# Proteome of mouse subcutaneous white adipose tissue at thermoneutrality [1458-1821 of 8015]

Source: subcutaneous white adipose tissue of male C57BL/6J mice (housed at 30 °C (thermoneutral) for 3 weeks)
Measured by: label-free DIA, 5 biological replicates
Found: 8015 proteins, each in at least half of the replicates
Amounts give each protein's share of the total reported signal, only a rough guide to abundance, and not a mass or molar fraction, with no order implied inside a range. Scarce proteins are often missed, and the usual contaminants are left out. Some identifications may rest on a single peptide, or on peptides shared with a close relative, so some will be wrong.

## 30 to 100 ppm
Alanine--tRNA ligase, cytoplasmic (Aars1)
ATP-binding cassette sub-family B member 6 (Abcb6)
Actin-binding LIM protein 1 (Ablim1)
BRISC complex subunit Abraxas 2 (Abraxas2)
Acyl-CoA dehydrogenase family member 10 (Acad10)
Acyl-CoA dehydrogenase family member 11 (Acad11)
Isobutyryl-CoA dehydrogenase, mitochondrial (Acad8)
Acyl-coenzyme A thioesterase 13 (Acot13)
Acyl-coenzyme A thioesterase 2, mitochondrial (Acot2)
Cytosolic acyl coenzyme A thioester hydrolase (Acot7)
Acyl-coenzyme A thioesterase 9, mitochondrial (Acot9)
Lysophosphatidic acid phosphatase type 6 (Acp6)
Acylphosphatase-1 (Acyp1)
Alpha-adducin (Add1)
Adipose-secreted signaling protein (Adissp)
Adenylosuccinate synthetase isozyme 1 (Adss1)
Adenylosuccinate synthetase isozyme 2 (Adss2)
1-acyl-sn-glycerol-3-phosphate acyltransferase gamma (Agpat3)
Putative adenosylhomocysteinase 3 (Ahcyl2/Ahcyl1)
Fructose-bisphosphate aldolase B (Aldob)
THO complex subunit 4 (Alyref/Alyref2)
AP-3 complex subunit delta-1 (Ap3d1)
Acylamino-acid-releasing enzyme (Apeh)
Apoptosis inhibitor 5 (Api5)
Methylthioribulose-1-phosphate dehydratase (Apip)
MICOS complex subunit Mic26 (Apoo)
Adenine phosphoribosyltransferase (Aprt)
ADP-ribosylation factor-like protein 3 (Arl3)
PRA1 family protein 3 (Arl6ip5)
ADP-ribosylation factor-like protein 8A (Arl8a/Arl8b)
Actin-related protein 2/3 complex subunit 5-like protein (Arpc5l)
Beta-arrestin-1 (Arrb1)
Beta-arrestin-2 (Arrb2)
Argininosuccinate lyase (Asl)
Asparagine synthetase [glutamine-hydrolyzing] (Asns)
Atlastin-1 (Atl1/Atl3)
Plasma membrane calcium-transporting ATPase 1 (Atp2b1/Atp2b4)
ATP synthase peripheral stalk subunit F6, mitochondrial (Atp5pf)
V-type proton ATPase subunit F (Atp6v1f)
V-type proton ATPase subunit G 1 (Atp6v1g1)
B-cell scaffold protein with ankyrin repeats (Bank1)
2-oxoisovalerate dehydrogenase subunit beta, mitochondrial (Bckdhb)
Bcl-2-like protein 13 (Bcl2l13)
BolA-like protein 1 (Bola1)
3'(2'),5'-bisphosphate nucleotidase 1 (Bpnt1)
Transcription factor BTF3 (Btf3)
Complement C5 (C5)
Complement component C8 alpha chain (C8a)
Complement component C8 beta chain (C8b)
Complement component C8 gamma chain (C8g)
Calcyclin-binding protein (Cacybp)
Calcium/calmodulin-dependent protein kinase type II subunit alpha (Camk2a/Camk2b/Camk2d/…)
Calcium/calmodulin-dependent protein kinase type II subunit delta (Camk2d)
Calpain-1 catalytic subunit (Capn1)
Caprin-1 (Caprin1)
Caspase-6 (Casp6)
Cerebellin-1 (Cbln1)
3-oxoacyl-[acyl-carrier-protein] reductase (Cbr4)
Chromobox protein homolog 3 (Cbx3)
Coiled-coil domain-containing protein 90B, mitochondrial (Ccdc90b)
CD151 antigen (Cd151)
OX-2 membrane glycoprotein (Cd200)
CD209 antigen-like protein B (Cd209b)
CD209 antigen-like protein D (Cd209d)
CMRF35-like molecule 9 (Cd300lg)
ADP-ribosyl cyclase/cyclic ADP-ribose hydrolase 1 (Cd38)
Hsp90 co-chaperone Cdc37 (Cdc37)
Cyclin-dependent kinase 4 inhibitor C (Cdkn2c)
Phosphatidate cytidylyltransferase 2 (Cds2)
Chromodomain-helicase-DNA-binding protein 4 (Chd4)
Charged multivesicular body protein 4b (Chmp4b)
UMP-CMP kinase 2, mitochondrial (Cmpk2)
CKLF-like MARVEL transmembrane domain-containing protein 6 (Cmtm6)
Calponin-3 (Cnn3)
Protein canopy homolog 3 (Cnpy3)
CB1 cannabinoid receptor-interacting protein 1 (Cnrip1)
Bifunctional coenzyme A synthase (Coasy)
Collagen alpha-6(VI) chain (Col6a6)
COP9 signalosome complex subunit 4 (Cops4)
Coatomer subunit zeta-1 (Copz1)
Coronin-1C (Coro1c)
Copine-1 (Cpne1)
Carbamoyl-phosphate synthase [ammonia], mitochondrial (Cps1)
Protein disulfide isomerase Creld1 (Creld1)
Adapter molecule crk (Crk)
Dihydropyrimidinase-related protein 1 (Crmp1/Dpysl3)
Lambda-crystallin homolog (Cryl1)
Quinone oxidoreductase (Cryz)
Exportin-2 (Cse1l)
Tyrosine-protein kinase CSK (Csk)
Casein kinase II subunit beta (Csnk2b)
Chondroitin sulfate proteoglycan 4 (Cspg4)
Cysteine and glycine-rich protein 3 (Csrp3)
Cystatin-C (Cst3)
C-terminal-binding protein 1 (Ctbp1/Ctbp2)
Catenin delta-1 (Ctnnd1)
Lysosomal protective protein (Ctsa)
Pro-cathepsin H (Ctsh)
Cytoplasmic FMR1-interacting protein 1 (Cyfip1)
Cytoplasmic FMR1-interacting protein 2 (Cyfip2/Cyfip1)
Cytochrome P450 4B1 (Cyp4b1)
CXXC motif containing zinc binding protein (Czib)
Dynactin subunit 1 (Dctn1)
Dynactin subunit 6 (Dctn6)
DNA damage-binding protein 1 (Ddb1)
D-glutamate cyclase, mitochondrial (Dglucy)
DnaJ homolog subfamily A member 1 (Dnaja1)
DnaJ homolog subfamily B member 11 (Dnajb11)
DnaJ homolog subfamily C member 11 (Dnajc11)
Dynamin-2 (Dnm2)
Deoxynucleotidyltransferase terminal-interacting protein 2 (Dnttip2)
Dolichol-phosphate mannosyltransferase subunit 1 (Dpm1)
Dual specificity protein phosphatase 3 (Dusp3)
Eosinophil cationic protein 2 (Ear2)
EGF-containing fibulin-like extracellular matrix protein 1 (Efemp1)
Eukaryotic translation initiation factor 2 subunit 3, X-linked (Eif2s3x/Eif2s3y)
Eukaryotic translation initiation factor 3 subunit C (Eif3c)
Eukaryotic translation initiation factor 3 subunit F (Eif3f)
Eukaryotic translation initiation factor 3 subunit I (Eif3i)
Eukaryotic initiation factor 4A-III (Eif4a3)
Eukaryotic translation initiation factor 4E (Eif4e)
Eukaryotic translation initiation factor 5 (Eif5)
Elongin-C (Eloc)
Emerin (Emd)
Protein 4.1 (Epb41/Epb41l1)
Epidermal growth factor receptor substrate 15 (Eps15)
Epidermal growth factor receptor substrate 15-like 1 (Eps15l1)
Endoplasmic reticulum aminopeptidase 1 (Erap1)
Endoplasmic reticulum-Golgi intermediate compartment protein 1 (Ergic1)
Extended synaptotagmin-2 (Esyt2)
Eukaryotic peptide chain release factor subunit 1 (Etf1)
Oxaloacetate tautomerase Fahd2a, mitochondrial (Fahd2a)
Phenylalanine--tRNA ligase alpha subunit (Farsa)
Ubiquitin-like FUBI-ribosomal protein eS30 fusion protein (Fau)
Low affinity immunoglobulin gamma Fc region receptor II (Fcgr2)
Ferrochelatase, mitochondrial (Fech)
Fermitin family homolog 3 (Fermt3)
Acyl-coenzyme A diphosphatase FITM2 (Fitm2)
Peptidyl-prolyl cis-trans isomerase FKBP3 (Fkbp3)
Peptidyl-prolyl cis-trans isomerase FKBP5 (Fkbp5)
Filamin-C (Flnc)
Flotillin-1 (Flot1)
Flotillin-2 (Flot2)
Dimethylaniline monooxygenase [N-oxide-forming] 2 (Fmo2)
Fibromodulin (Fmod)
FUN14 domain-containing protein 2 (Fundc2)
Galactokinase (Galk1)
Trifunctional purine biosynthetic protein adenosine-3 (Gart)
GRIP and coiled-coil domain-containing protein 1 (Gcc1)
Glutaryl-CoA dehydrogenase, mitochondrial (Gcdh)
Glutamate--cysteine ligase regulatory subunit (Gclm)
Glutamine--fructose-6-phosphate aminotransferase [isomerizing] 1 (Gfpt1/Gfpt2)
Glutathione hydrolase 5 proenzyme (Ggt5)
Golgi apparatus protein 1 (Glg1)
Ganglioside GM2 activator (Gm2a)
Golgi reassembly-stacking protein 2 (Gorasp2)
Glycerol-3-phosphate acyltransferase 3 (Gpat3)
Growth factor receptor-bound protein 2 (Grb2)
GrpE protein homolog 1, mitochondrial (Grpel1)
Eukaryotic peptide chain release factor GTP-binding subunit ERF3A (Gspt1)
General transcription factor 3C polypeptide 4 (Gtf3c4)
Very-long-chain (3R)-3-hydroxyacyl-CoA dehydratase 2 (Hacd2)
Histidine--tRNA ligase, cytoplasmic (Hars1)
Host cell factor 1 (Hcfc1)
Histone deacetylase 1 (Hdac1/Hdac2)
Huntingtin-interacting protein 1 (Hip1)
Hexokinase-1 (Hk1)
Histamine N-methyltransferase (Hnmt)
Heterogeneous nuclear ribonucleoprotein U-like protein 1 (Hnrnpul1)
Heterogeneous nuclear ribonucleoprotein U-like protein 2 (Hnrnpul2)
Heat shock protein beta-8 (Hspb8)
Isoamyl acetate-hydrolyzing esterase 1 homolog (Iah1)
Intercellular adhesion molecule 1 (Icam1)
Interferon-activable protein 211 (Ifi211/Ifi204/Ifi205a)
Intraflagellar transport protein 80 homolog (Ift80)
Interleukin enhancer-binding factor 2 (Ilf2)
Scaffold protein ILK (Ilk)
Importin-5 (Ipo5)
Isochorismatase domain-containing protein 2A (Isoc2a)
Integrin alpha-1 (Itga1)
Integrin alpha-6 (Itga6)
Integrin beta-2 (Itgb2)
Inter-alpha-trypsin inhibitor heavy chain H3 (Itih3)
KN motif and ankyrin repeat domain-containing protein 2 (Kank2)
Lysine--tRNA ligase (Kars1)
Lysine-specific histone demethylase 1A (Kdm1a)
3-ketodihydrosphingosine reductase (Kdsr)
KH domain-containing, RNA-binding, signal transduction-associated protein 1 (Khdrbs1)
Importin subunit alpha-3 (Kpna4/Kpna3)
Endoribonuclease LACTB2 (Lactb2)
Proto-oncogene tyrosine-protein kinase LCK (Lck/Hck/Fgr/…)
LIM domain and actin-binding protein 1 (Lima1)
Lysosomal acid lipase/cholesteryl ester hydrolase (Lipa)
Protein ERGIC-53 (Lman1)
Leucyl-cystinyl aminopeptidase (Lnpep)
Phosphatidate phosphatase LPIN1 (Lpin1)
Latexin (Lxn)
Dolichyl-diphosphooligosaccharide--protein glycosyltransferase subunit MAGT1 (Magt1)
Dual specificity mitogen-activated protein kinase kinase 1 (Map2k1)
Mitogen-activated protein kinase 10 (Mapk10/Mapk9)
Methionine adenosyltransferase 2 subunit beta (Mat2b)
Matrin-3 (Matr3)
Male-enhanced antigen 1 (Mea1)
LRP chaperone MESD (Mesd)
Migration and invasion enhancer 1 (Mien1)
Malectin (Mlec)
MOB kinase activator 1B (Mob1b/Mob1a)
Mannose-P-dolichol utilization defect 1 protein (Mpdu1)
Methylthioribose-1-phosphate isomerase (Mri1)
MutS protein homolog 4 (Msh4)
Protein LYRIC (Mtdh)
NADH-ubiquinone oxidoreductase chain 1 (Mtnd1)
Myotrophin (Mtpn)
Major urinary protein 2 (Mup2)
Major urinary protein 20 (Mup20)
Myeloid-associated differentiation marker (Myadm)
Myosin-binding protein C, fast-type (Mybpc2)
Myomesin-1 (Myom1)
N-acylethanolamine-hydrolyzing acid amidase (Naaa)
Alpha-N-acetylgalactosaminidase (Naga)
N-acetyl-D-glucosamine kinase (Nagk)
N-acetylneuraminate-9-phosphate synthase (Nans)
ATP-dependent (S)-NAD(P)H-hydrate dehydratase (Naxd)
Protein NDRG1 (Ndrg1)
NADH dehydrogenase [ubiquinone] 1 alpha subcomplex subunit 3 (Ndufa3)
NADH dehydrogenase [ubiquinone] 1 alpha subcomplex subunit 5 (Ndufa5)
NADH dehydrogenase [ubiquinone] 1 beta subcomplex subunit 9 (Ndufb9)
NADH dehydrogenase [ubiquinone] iron-sulfur protein 7, mitochondrial (Ndufs7)
Adaptin ear-binding coat-associated protein 2 (Necap2)
Neurofilament heavy polypeptide (Nefh/Krt6a/Krt2/…)
Nuclear factor 1 C-type (Nfic/Nfix/Nfib/…)
Na(+)/H(+) exchange regulatory cofactor NHE-RF1 (Nherf1)
N-acetylneuraminate lyase (Npl)
Ribosyldihydronicotinamide dehydrogenase [quinone] (Nqo2)
RNA cytosine C(5)-methyltransferase NSUN2 (Nsun2)
Nucleobindin-1 (Nucb1)
Peroxisomal coenzyme A diphosphatase NUDT7 (Nudt7)
Nuclear pore complex protein Nup93 (Nup93)
Obg-like ATPase 1 (Ola1)
5-oxoprolinase (Oplah)
Serine/threonine-protein kinase OSR1 (Oxsr1)
Ig kappa chain V-V region T1 (P01637)
Ig kappa chain V-V region HP R16.7 (P01644)
Ig kappa chain V-VI region XRPC 44 (P01675)
Ig kappa chain V-VI region NQ2-6.1 (P04945)
Protein kinase C and casein kinase substrate in neurons protein 2 (Pacsin2)
Paladin (Pald1)
Paralemmin-1 (Palm)
Phosphoenolpyruvate carboxykinase [GTP], mitochondrial (Pck2/Pck1)
Programmed cell death protein 6 (Pdcd6)
Phosphopentomutase (Pgm2)
Phosphoinositide 3-kinase adapter protein 1 (Pik3ap1)
Phosphatidylinositol 3-kinase regulatory subunit alpha (Pik3r1)
Perilipin-3 (Plin3)
Phospholipid transfer protein (Pltp)
Phosphomannomutase 2 (Pmm2)
Protein phosphatase 1A (Ppm1a)
Protein phosphatase inhibitor 2 (Ppp1r2)
Protein phosphatase 1 regulatory subunit 7 (Ppp1r7)
Serine/threonine-protein phosphatase 2A 55 kDa regulatory subunit B alpha isoform (Ppp2r2a/Ppp2r2c)
Guanine nucleotide-exchange factor SEC12 (Preb)
Prolyl endopeptidase (Prep)
Endothelial protein C receptor (Procr)
Pre-mRNA-processing factor 19 (Prpf19)
26S proteasome regulatory subunit 7 (Psmc2)
26S proteasome regulatory subunit 8 (Psmc5)
26S proteasome non-ATPase regulatory subunit 14 (Psmd14)
26S proteasome non-ATPase regulatory subunit 3 (Psmd3)
26S proteasome non-ATPase regulatory subunit 4 (Psmd4)
26S proteasome non-ATPase regulatory subunit 7 (Psmd7)
26S proteasome non-ATPase regulatory subunit 9 (Psmd9)
Prostaglandin reductase-3 (Ptgr3)
Tyrosine-protein phosphatase non-receptor type 9 (Ptpn9)
Transcriptional regulator protein Pur-beta (Purb)
Apoptosis-associated speck-like protein containing a CARD (Pycard)
KH domain-containing RNA-binding protein QKI (Qki)
Sulfhydryl oxidase 1 (Qsox1)
Ras-related protein Rab-21 (Rab21)
Ras-related protein Rab-35 (Rab35)
RNA-binding protein 39 (Rbm39)
Retinol-binding protein 1 (Rbp1)
Protein RCC2 (Rcc2)
GTP-binding protein Rheb (Rheb)
Regulator of microtubule dynamics protein 1 (Rmdn1)
E3 ubiquitin-protein ligase BRE1A (Rnf20)
Large ribosomal subunit protein eL29 (Rpl29)
Ribosomal protein S6 kinase alpha-1 (Rps6ka1/Rps6ka3)
RNA-splicing ligase RtcB homolog (Rtcb)
RNA transcription, translation and transport factor protein (RTRAF)
RuvB-like 1 (Ruvbl1)
Protein S100-A1 (S100a1)
Phosphatidylinositol-3-phosphatase SAC1 (Sacm1l)
SUMO-activating enzyme subunit 1 (Sae1)
Scaffold attachment factor B1 (Safb/Safb2)
SAP domain-containing ribonucleoprotein (Sarnp)
Lysosome membrane protein 2 (Scarb2)
Retinoid-inducible serine carboxypeptidase (Scpep1)
Protein SEC13 homolog (Sec13)
Vesicle-trafficking protein SEC22b (Sec22b)
Protein transport protein Sec61 subunit beta (Sec61b)
Splicing factor 3A subunit 1 (Sf3a1)
Beta-sarcoglycan (Sgcb)
Epsilon-sarcoglycan (Sgce)
Endophilin-B1 (Sh3glb1)
Excitatory amino acid transporter 1 (Slc1a3)
Mitochondrial glutamate carrier 1 (Slc25a22)
Solute carrier family 2, facilitated glucose transporter member 4 (Slc2a4)
SWI/SNF-related matrix-associated actin-dependent regulator of chromatin subfamily E member 1 (Smarce1)
U1 small nuclear ribonucleoprotein 70 kDa (Snrnp70)
Small nuclear ribonucleoprotein-associated protein B (Snrpb/Snrpn)
Small nuclear ribonucleoprotein Sm D1 (Snrpd1)
Small nuclear ribonucleoprotein Sm D3 (Snrpd3)
Beta-2-syntrophin (Sntb2)
Sorting nexin-1 (Snx1)
Sorting nexin-12 (Snx12)
Sorting nexin-6 (Snx6)
Spartin (Spart)
Sarcalumenin (Srl)
Translocon-associated protein subunit delta (Ssr4)
Steryl-sulfatase (Sts)
Dolichyl-diphosphooligosaccharide--protein glycosyltransferase subunit STT3B (Stt3b)
Syntaxin-18 (Stx18)
Sulfotransferase 1E1 (Sult1e1)
Sulfite oxidase, mitochondrial (Suox)
Sushi domain-containing protein 2 (Susd2)
Seminal vesicle secretory protein 4 (Svs4)
Synapse-associated protein 1 (Syap1)
Nesprin-3 (Syne3)
Synaptogyrin-2 (Syngr2)
Threonine--tRNA ligase, mitochondrial (Tars2)
Transcription elongation regulator 1 (Tcerg1)
Mitochondrial import inner membrane translocase subunit TIM50 (Timm50)
Transketolase-like protein 2 (Tktl2)
Talin-2 (Tln2)
Transmembrane protein 14C (Tmem14c)
Tropomodulin-3 (Tmod3)
Thioredoxin-related transmembrane protein 1 (Tmx1)
Torsin-1A-interacting protein 1 (Tor1aip1)
Tryptase beta-2 (Tpsb2)
Trafficking protein particle complex subunit 12 (Trappc12)
Trafficking regulator of GLUT4 1 (Trarg1)
E3 ubiquitin-protein ligase TRIM32 (Trim32)
Triple functional domain protein (Trio)
CCA tRNA nucleotidyltransferase 1, mitochondrial (Trnt1)
Translin (Tsn)
Twinfilin-2 (Twf2)
Thioredoxin domain-containing protein 12 (Txndc12)
Thioredoxin reductase 1, cytoplasmic (Txnrd1)
Splicing factor U2AF 65 kDa subunit (U2af2)
SUMO-activating enzyme subunit 2 (Uba2)
Ubiquitin-associated protein 2-like (Ubap2l)
Ubiquitin carboxyl-terminal hydrolase isozyme L3 (Uchl3)
Uridine-cytidine kinase 1 (Uck1)
Ubiquitin-fold modifier-conjugating enzyme 1 (Ufc1)
UDP-glucuronosyltransferase 1A9 (Ugt1a9/Ugt1a1/Ugt1a6/…)
General vesicular transport factor p115 (Uso1)
Ubiquitin carboxyl-terminal hydrolase 14 (Usp14)
Ubiquitin carboxyl-terminal hydrolase 9X (Usp9x)
Vasodilator-stimulated phosphoprotein (Vasp)
Versican core protein (Vcan)
Vacuolar protein-sorting-associated protein 25 (Vps25)
Actin-binding protein WASF2 (Wasf2)
Synaptobrevin homolog YKT6 (Ykt6)
Zinc finger MIZ domain-containing protein 1 (Zmiz1)